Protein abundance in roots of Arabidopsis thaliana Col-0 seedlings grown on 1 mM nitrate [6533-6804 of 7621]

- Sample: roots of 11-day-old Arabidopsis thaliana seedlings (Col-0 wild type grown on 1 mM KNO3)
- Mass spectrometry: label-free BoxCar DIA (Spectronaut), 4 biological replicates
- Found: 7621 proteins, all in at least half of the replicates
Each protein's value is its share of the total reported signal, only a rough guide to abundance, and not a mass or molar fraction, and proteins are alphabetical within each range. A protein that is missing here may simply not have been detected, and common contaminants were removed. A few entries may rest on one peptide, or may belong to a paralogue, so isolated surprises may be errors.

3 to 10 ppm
- ABCC11 (ABC transporter C family member 11) [Q9C8H1]
- ABCI17 (ABC transporter I family member 17) [Q9C9W0]
- AER (NADPH-dependent oxidoreductase 2-alkenal reductase) [Q39172]
- APL2 (Glucose-1-phosphate adenylyltransferase large subunit 2, chloroplastic) [P55230]
- APY1 (Apyrase 1) [Q9SQG2]
- ARI8 (Probable E3 ubiquitin-protein ligase ARI8) [Q8W468]
- At1g02270 (Uncharacterized calcium-binding protein At1g02270) [O81916]
- At1g11050 (Probable receptor-like protein kinase At1g11050) [O04086]
- At1g12460 (Probable LRR receptor-like serine/threonine-protein kinase At1g12460) [C0LGE4]
- At1g16000 (GAG1At protein) [AT1G16000]
- At1g18160 (Protein kinase superfamily protein) [AT1G18160]
- At1g18310 (glycosyl hydrolase family 81 protein) [AT1G18310]
- At1g29030 (Apoptosis inhibitory protein 5 (API5)) [AT1G29030]
- AT1G34550 (transmembrane protein (DUF616))
- At1g44835 (YbaK/aminoacyl-tRNA synthetase-associated domain-containing protein) [AT1G44835]
- At1g53620 (transmembrane protein) [AT1G53620]
- At1g71900 (Probable magnesium transporter NIPA4) [Q94AH3]
- At1g72410 (COP1-interacting protein-like protein) [AT1G72410]
- At1g74840 (Homeodomain-like superfamily protein) [AT1G74840]
- At1g78990 (HXXXD-type acyl-transferase family protein) [AT1G78990]
- At2g27090 (bZIP transcription factor (DUF630 and DUF632)) [AT2G27090]
- At2g36480 (pre-mRNA cleavage complex 2 Pcf11-like protein) [AT2G36480]
- At2g38580 (Mitochondrial ATP synthase D chain-related protein) [AT2G38580]
- At2g40280 (Probable methyltransferase PMT23) [Q9SIZ3]
- At2g43200 (Probable methyltransferase PMT19) [Q9ZW75]
- At2g43670 (Carbohydrate-binding X8 domain superfamily protein) [AT2G43670]
- At2g46000 (LDL receptor wingless signaling/trafficking chaperone) [AT2G46000]
- At3g02900 (Low-density receptor-like protein) [AT3G02900]
- At3g11930 (Adenine nucleotide alpha hydrolases-like superfamily protein) [AT3G11930]
- At3g19740 (P-loop containing nucleoside triphosphate hydrolases superfamily protein) [AT3G19740]
- At3g49070 (UPF0496 protein At3g49070) [Q9SMU4]
- At4g01450 (WAT1-related protein At4g01450) [Q9M129]
- At4g03120 (U1 small nuclear ribonucleoprotein C) [Q56XE4]
- At4g15520 (tRNA/rRNA methyltransferase (SpoU) family protein) [AT4G15520]
- At4g18070 (suppressor) [AT4G18070]
- At4g22290 (Ubiquitin-specific protease family C19-related protein) [AT4G22290]
- At4g23050 (PAS domain-containing protein tyrosine kinase family protein) [AT4G23050]
- At4g23740 (Probable inactive receptor kinase At4g23740) [Q9SUQ3]
- At4g25730 (FtsJ-like methyltransferase family protein) [AT4G25730]
- At4g28070 (AFG1-like ATPase family protein) [AT4G28070]
- At4g32560 (paramyosin-like protein) [AT4G32560]
- At4g39860 (hematological/neurological-like protein) [AT4G39860]
- At5g04600 (RNA-binding (RRM/RBD/RNP motifs) family protein) [AT5G04600]
- At5g09880 (Splicing factor%2C CC1-like protein) [AT5G09880]
- At5g27710 (T-box protein) [AT5G27710]
- At5g28830 (calcium-binding EF hand family protein) [AT5G28830]
- At5g55860 (WEB family protein At5g55860) [Q9LVQ4]
- At5g58950 (Protein kinase superfamily protein) [AT5G58950]
- AT5G64360 (Chaperone DnaJ-domain superfamily protein)
- ATHB-12 (Homeobox-leucine zipper protein ATHB-12) [Q9M276]
- ATJ15 (Chaperone protein dnaJ 15) [Q9ZSY2]
- BAM8 (Beta-amylase 8) [Q9FH80]
- BGAL12 (Beta-galactosidase 12) [Q9SCV0]
- CAR1 (Protein C2-DOMAIN ABA-RELATED 1) [Q9FHP6]
- CB5LP (Cytochrome B5-like protein) [O22704]
- CHR4 (Protein CHROMATIN REMODELING 4) [F4KBP5]
- CYP65 (Peptidyl-prolyl cis-trans isomerase CYP65) [Q9FJX0]
- CYP709B3 (Cytochrome P450 709B3) [Q9T093]
- DBR4 (Double-stranded RNA-binding protein 4) [Q8H1D4]
- DFC (Protein DOWNSTREAM OF FLC) [Q9LX15]
- DGK7 (Diacylglycerol kinase 7) [F4JQ95]
- DMP2 (Protein DMP2) [Q9LVF1]
- ENGASE1 (Cytosolic endo-beta-N-acetylglucosaminidase 1) [F4JZC2]
- FLA18 (Fasciclin-like arabinogalactan protein 18) [Q93W32]
- FTSZ2-1 (Cell division protein FtsZ homolog 2-1, chloroplastic) [O82533]
- GULLO5 (L-gulonolactone oxidase 5) [O81030]
- INVH (Probable alkaline/neutral invertase A, chloroplastic) [Q84JL5]
- JMJ25 (Lysine-specific demethylase JMJ25) [Q9SSE9]
- KIN5C (Kinesin-like protein KIN-5C) [P82266]
- LECRK63 (Lectin-domain containing receptor kinase VI.3) [Q9M020]
- NIC1 (Nicotinamidase 1) [Q8S8F9]
- OEP21A (Outer envelope pore protein 21A, chloroplastic) [Q6ID99]
- PAE3 (Pectin acetylesterase 3) [O80731]
- PCO3 (Plant cysteine oxidase 3) [Q1G3U6]
- PLA1 (Phospholipase A I) [F4HX15]
- PUX11 (Plant UBX domain-containing protein 11) [Q9ZW74]
- PYL4 (Abscisic acid receptor PYL4) [O80920]
- RABA1E (Ras-related protein RABA1e) [O49513]
- RABE1A (Ras-related protein RABE1a) [O24466]
- RABE1E (Ras-related protein RABE1e) [Q9SF91]
- RBL4 (RHOMBOID-like protein 4) [F4JBM4]
- RPL12C (Large ribosomal subunit protein uL11x) [Q9FF52]
- rpl16 (Large ribosomal subunit protein uL16c) [P56793]
- RZ1B (Glycine-rich RNA-binding protein RZ1B) [O22703]
- SMG7 (Nonsense-mediated mRNA decay factor SMG7) [A9QM73]
- TAF1 (Transcription initiation factor TFIID subunit 1) [Q8LRK9]
- TAF15 (Transcription initiation factor TFIID subunit 15) [Q9AST1]
- TOP2 (DNA topoisomerase 2) [P30182]
- TOZ (Protein TORMOZ EMBRYO DEFECTIVE) [Q9LFE2]
- TPS10 (Probable alpha,alpha-trehalose-phosphate synthase [UDP-forming] 10) [O80738]
- UBP1B (Oligouridylate-binding protein 1B) [Q9LQI9]
- UBP8 (Ubiquitin carboxyl-terminal hydrolase 8) [Q9C585]
- VPS9A (Vacuolar protein sorting-associated protein 9A) [Q9LT31]
- WDR5A (COMPASS-like H3K4 histone methylase component WDR5A) [Q9M2Z2]
- XCT (Protein XAP5 CIRCADIAN TIMEKEEPER) [Q8H110]

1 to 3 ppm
- AGD12 (ADP-ribosylation factor GTPase-activating protein AGD12) [Q9FVJ3]
- AL7 (PHD finger protein ALFIN-LIKE 7) [Q8LA16]
- ARID6 (AT-rich interactive domain-containing protein 6) [C0SUW7]
- AT1G06460 (alpha-crystallin domain 32.1)
- At1g07210 (Ribosomal protein S18) [AT1G07210]
- At1g14220 (Ribonuclease T2 family protein) [AT1G14220]
- At1g17680 (tetratricopeptide repeat (TPR)-containing protein) [AT1G17680]
- At1g20570 (Spc97 / Spc98 family of spindle pole body (SBP) component) [AT1G20570]
- At1g22970 (cyclin-D1-binding protein) [AT1G22970]
- AT1G24560 (paramyosin)
- At1g27100 (Actin cross-linking protein) [AT1G27100]
- At1g30130 (DUF1365 family protein) [AT1G30130]
- At1g30240 (proline-%2C glutamic acid/leucine-rich protein) [AT1G30240]
- At1g30640 (Protein kinase family protein) [AT1G30640]
- At1g30990 (Polyketide cyclase/dehydrase and lipid transport superfamily protein) [AT1G30990]
- At1g35780 (N-lysine methyltransferase) [AT1G35780]
- AT1G48550 (Vacuolar protein sorting-associated protein 26)
- At1g50730 (Uncharacterized protein) [AT1G50730]
- At1g62950 (leucine-rich repeat transmembrane protein kinase family protein) [AT1G62950]
- At1g64840 (F-box/kelch-repeat protein At1g64840) [Q9XIR1]
- At1g65030 (Transducin/WD40 repeat-like superfamily protein) [AT1G65030]
- At1g68340 (Uncharacterized protein) [AT1G68340]
- At1g74530 (transmembrane protein) [AT1G74530]
- At1g77840 (Probable eukaryotic translation initiation factor 5-2) [Q9S825]
- At1g79190 (ARM repeat superfamily protein) [AT1G79190]
- At2g03780 (Translin family protein) [AT2G03780]
- At2g18630 (UPF0496 protein At2g18630) [Q56XQ0]
- At2g18850 (SET domain-containing protein) [AT2G18850]
- At2g20010 (Gls protein (DUF810)) [AT2G20010]
- At2g22620 (Rhamnogalacturonate lyase family protein) [AT2G22620]
- At2g22795 (Uncharacterized protein) [AT2G22795]
- At2g25670 ((thale cress) hypothetical protein) [AT2G25670]
- At2g25830 (Probable transcriptional regulatory protein At2g25830) [O82314]
- At2g32150 (Haloacid dehalogenase-like hydrolase (HAD) superfamily protein) [AT2G32150]
- At2g34300 (Probable methyltransferase PMT25) [Q0WT31]
- At2g35790 (transmembrane protein) [AT2G35790]
- At2g37540 (NAD(P)-binding Rossmann-fold superfamily protein) [AT2G37540]
- At2g38610 (KH domain-containing protein At2g38610) [Q9ZVI3]
- At2g40070 (flocculation FLO11-like protein) [AT2G40070]
- At2g44510 (Protein BCCIP homolog) [O64885]
- At3g01160 (pre-rRNA-processing ESF1-like protein) [AT3G01160]
- At3g06270 (Probable protein phosphatase 2C 35) [Q7XJ53]
- At3g10130 (Heme-binding-like protein At3g10130, chloroplastic) [Q9SR77]
- AT3G13670 (Protein kinase family protein)
- At3g13990 (dentin sialophosphoprotein%2C putative (DUF1296)) [AT3G13990]
- At3g18570 (Oleosin family protein) [AT3G18570]
- At3g19630 (Radical SAM superfamily protein) [AT3G19630]
- At3g21340 (Receptor-like protein kinase At3g21340) [Q9LIG2]
- At3g23325 (Uncharacterized protein At3g23325) [Q9LW64]
- At3g24255 (RNA-directed DNA polymerase (reverse transcriptase)-related family protein) [AT3G24255]
- At3g29170 (transmembrane protein (DUF872)) [AT3G29170]
- At3g47610 (transcription regulator/ zinc ion binding protein) [AT3G47610]
- At3g49330 (Plant invertase/pectin methylesterase inhibitor superfamily protein) [AT3G49330]
- At3g49420 (Got1/Sft2-like vescicle transport protein family) [AT3G49420]
- At3g49601 (pre-mRNA-splicing factor) [AT3G49601]
- AT3G52060 (core-2/I-branching beta-1%2C6-N-acetylglucosaminyltransferase family protein)
- AT3G52230 (hypothetical protein)
- AT3G53030 (ser/arg-rich protein kinase 4)
- At3g54350 (Forkhead-associated (FHA) domain-containing protein) [AT3G54350]
- At3g55600 (Membrane fusion protein Use1) [AT3G55600]
- At3g56410 (Uncharacterized protein) [AT3G56410]
- AT3G56990 (embryo sac development arrest 7)
- At3g61370 (pre-mRNA-splicing factor CWC22-like protein (DUF3245)) [AT3G61370]
- At4g00500 (alpha/beta-Hydrolases superfamily protein) [AT4G00500]
- AT4G01880 (methyltransferase)
- At4g10440 (Probable methyltransferase PMT17) [Q9SZX8]
- At4g15545 (Uncharacterized protein At4g15545) [Q93W28]
- At4g16710 (glycosyltransferase family protein 28) [AT4G16710]
- At4g17080 (Histone H3 K4-specific methyltransferase SET7/9 family protein) [AT4G17080]
- At4g19050 (Putative disease resistance protein At4g19050) [P0CB16]
- At4g24880 (snurportin-1 protein) [AT4G24880]
- At4g25070 (caldesmon-like protein) [AT4G25070]
- At4g28420 (Probable aminotransferase TAT1) [Q67Y55]
- At4g30310 (FGGY family of carbohydrate kinase) [AT4G30310]
- At4g31570 (nucleoporin) [AT4G31570]
- At4g32140 (EamA-like transporter family) [AT4G32140]
- AT5G04840 (bZIP protein)
- At5g11090 (serine-rich protein-like protein) [AT5G11090]
- At5g14120 (Major facilitator superfamily protein) [AT5G14120]
- At5g18470 (Curculin-like (mannose-binding) lectin family protein) [AT5G18470]
- At5g18590 (Galactose oxidase/kelch repeat superfamily protein) [AT5G18590]
- AT5G38720 (ribosomal RNA-processing 7 protein)
- AT5G46870 (RNA-binding (RRM/RBD/RNP motifs) family protein)
- At5g48220 (Aldolase-type TIM barrel family protein) [AT5G48220]
- At5g48657 (defense protein-like protein) [AT5G48657]
- At5g49770 (Probable leucine-rich repeat receptor-like protein kinase At5g49770) [Q9LT96]
- AT5G62350 (Plant invertase/pectin methylesterase inhibitor superfamily protein)
- At5g66960 (Prolyl oligopeptidase family protein) [AT5G66960]
- ATG18G (Autophagy-related protein 18g) [Q8GUL1]
- ATG1B (Serine/threonine-protein kinase ATG1b) [F4JBP3]
- ATL21A (Putative RING-H2 finger protein ATL21A) [P0CH01]
- ATL6 (E3 ubiquitin-protein ligase ATL6) [Q8RXX9]
- B''EPSILON (Probable serine/threonine protein phosphatase 2A regulatory subunit B''epsilon) [Q84JI6]
- B'DELTA (Serine/threonine protein phosphatase 2A 55 kDa regulatory subunit B' delta isoform) [Q9ZQY6]
- BAM3 (Leucine-rich repeat receptor-like serine/threonine-protein kinase BAM3) [O65440]
- BHLH129 (Transcription factor bHLH129) [Q9ZW81]
- BLH10 (BEL1-like homeodomain protein 10) [Q9FXG8]
- BOLA4 (Protein BOLA4, chloroplastic/mitochondrial) [Q9LF68]
- BZIP29 (bZIP transcription factor 29) [Q8H1F0]
- CCR4-2 (Carbon catabolite repressor protein 4 homolog 2) [Q9M2F8]
- CIPK2 (CBL-interacting serine/threonine-protein kinase 2) [Q9LYQ8]
- CTR1 (Serine/threonine-protein kinase CTR1) [Q05609]
- CYTB5-C (Cytochrome B5 isoform C) [Q9ZNV4]
- DRM1 (Dormancy-associated protein 1) [B9DGG8]
- DSE1 (Protein DECREASED SIZE EXCLUSION LIMIT 1) [Q3MV14]
- EIF4E1 (Eukaryotic translation initiation factor 4E-1) [O23252]
- FHY3 (Protein FAR-RED ELONGATED HYPOCOTYL 3) [Q9LIE5]
- FIPS5 (FIP1[V]-like protein) [F4KDH9]
- FLP2 (Flowering-promoting factor 1-like protein 2) [Q9LXB5]
- FTSH9 (ATP-dependent zinc metalloprotease FTSH 9, chloroplastic) [Q9FIM2]
- FUT5 (Probable fucosyltransferase 5) [Q9SJP4]
- GGP3 (Gamma-glutamyl peptidase 3) [Q9M0A5]
- GH3.5 (Indole-3-acetic acid-amido synthetase GH3.5) [O81829]
- GLCAT14A (Beta-glucuronosyltransferase GlcAT14A) [Q9FLD7]
- GLIP2 (GDSL esterase/lipase 2) [Q9SYF0]
- gpmA1 (2,3-bisphosphoglycerate-dependent phosphoglycerate mutase 1) [Q9LM13]
- GSTU12 (Glutathione S-transferase U12) [Q6NMS0]
- HDA6 (Histone deacetylase 6) [Q9FML2]
- HIPP05 (Heavy metal-associated isoprenylated plant protein 5) [Q9SJL2]
- HIPP39 (Heavy metal-associated isoprenylated plant protein 39) [O03982]
- HSFB2A (Heat stress transcription factor B-2a) [Q9SCW4]
- HVA22C (HVA22-like protein c) [Q9S784]
- HVA22D (HVA22-like protein d) [Q9S760]
- ILP1 (Transcriptional repressor ILP1) [Q9FNN3]
- KINUA (Kinesin-like protein KIN-UA) [Q9FZ06]
- LECRK41 (L-type lectin-domain containing receptor kinase IV.1) [O80939]
- LIP2P (Octanoyltransferase LIP2p, chloroplastic) [Q948J9]
- MAD1 (Mitotic spindle checkpoint protein MAD1) [Q9LTY1]
- MFP1 (MAR-binding filament-like protein 1) [Q9LW85]
- MLP28 (MLP-like protein 28) [Q9SSK9]
- MSH2 (DNA mismatch repair protein MSH2) [O24617]
- NAT12 (Nucleobase-ascorbate transporter 12) [Q3E7D0]
- ND5 (NADH-ubiquinone oxidoreductase chain 5) [P29388]
- NDC80 (Kinetochore protein NDC80 homolog) [Q9M1G5]
- NEAP2 (Nuclear envelope-associated protein 2) [F4K1B4]
- NET4B (Protein NETWORKED 4B) [Q84VY2]
- NHX7 (Sodium/hydrogen exchanger 7) [Q9LKW9]
- NLP5 (Protein NLP5) [Q9SFW8]
- NUDT5 (Nudix hydrolase 5) [Q9SJC6]
- P4H9 (Probable prolyl 4-hydroxylase 9) [Q8VZJ7]
- PAP14 (Probable plastid-lipid-associated protein 14, chloroplastic) [Q9LV04]
- PBL16 (Probable serine/threonine-protein kinase PBL16) [Q9FM85]
- PIRL1 (Plant intracellular Ras-group-related LRR protein 1) [Q9FFJ3]
- PLP2 (Patatin-like protein 2) [O48723]
- PPC6-6 (Probable protein phosphatase 2C 1) [Q9LR65]
- PUB52 (U-box domain-containing protein 52) [Q9FKG6]
- PVA41 (Vesicle-associated protein 4-1) [Q1ECE0]
- RAR1 (Cysteine and histidine-rich domain-containing protein RAR1) [Q9SE33]
- RCA (Ribulose bisphosphate carboxylase/oxygenase activase, chloroplastic) [P10896]
- RECQL2 (ATP-dependent DNA helicase Q-like 2) [Q9FT73]
- REM19 (B3 domain-containing protein REM19) [Q9XIB5]
- RER1A (Protein RER1A) [O48670]
- RHL1 (DNA-binding protein RHL1) [O81242]
- RPP3A (Large ribosomal subunit protein P3z) [Q9SVZ6]
- RRP6L2 (Protein RRP6-like 2) [A9LLI7]
- SAC4 (Phosphoinositide phosphatase SAC4) [Q7XZU1]
- SDH2-1 (Succinate dehydrogenase [ubiquinone] iron-sulfur subunit 1, mitochondrial) [Q8LBZ7]
- SFH5 (Phosphatidylinositol/phosphatidylcholine transfer protein SFH5) [Q8GXC6]
- SGF29A (SAGA-associated factor 29 homolog A) [Q8RXY6]
- SKI3 (Tetratricopeptide repeat protein SKI3) [F4I3Z5]
- SP1L3 (Protein SPIRAL1-like 3) [Q9S7P8]
- SSL11 (Protein STRICTOSIDINE SYNTHASE-LIKE 11) [P92976]
- STE1 (Delta(7)-sterol-C5(6)-desaturase 1) [Q39208]
- SWA2 (Protein SLOW WALKER 2) [F4IDC2]
- TAC1 (Transcriptional regulator TAC1) [Q9SR34]
- TAR4 (Tryptophan aminotransferase-related protein 4) [Q93Z38]
- TCX5 (Protein tesmin/TSO1-like CXC 5) [Q9SZD1]
- TIM17-3 (Mitochondrial import inner membrane translocase subunit TIM17-3) [Q9LYG1]
- TIR1 (Protein TRANSPORT INHIBITOR RESPONSE 1) [Q570C0]
- TOL5 (TOM1-like protein 5) [Q9FFQ0]
- TOM2A (Tobamovirus multiplication protein 2A) [Q9C5W7]
- TOP1A (DNA topoisomerase 1 alpha) [P30181]
- TRN2 (Protein TORNADO 2) [Q9FIQ5]
- TS2 (Threonine synthase 2, chloroplastic) [Q9SSP5]
- UEV1A (Ubiquitin-conjugating enzyme E2 variant 1A) [Q93YP0]
- VIII-2 (Myosin-2) [F4K0A6]
- WLIN2A (LIM domain-containing protein WLIM2a) [O04193]